**Rtp4 Receptor (chemosensory) transporter protein 4 in Rattus norvegicus**

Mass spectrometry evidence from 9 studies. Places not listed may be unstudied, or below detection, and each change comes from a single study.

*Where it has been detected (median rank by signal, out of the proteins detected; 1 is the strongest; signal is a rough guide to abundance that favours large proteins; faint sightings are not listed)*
• R28 cells [#1400 of 4200 (1 study)]
• atrial cardiomyocytes [#2000 of 4400 (1 study)]
• liver [#2100 of 3700 (5 studies, 1400 to 2600)]

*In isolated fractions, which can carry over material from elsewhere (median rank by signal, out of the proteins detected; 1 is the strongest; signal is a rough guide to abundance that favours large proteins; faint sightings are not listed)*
• liver, microsomes [#1500 of 5400 (1 study)]

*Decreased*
• 25 Gy irradiation vs non-irradiated control, 3 days after [heart tissue of adult male Lewis rats]: 1.7x (n=3)
• morphine (10 mg/kg daily, 10 days) vs saline control [liver microsomal fraction of adult male Wistar rats]: 1.9x (n=3)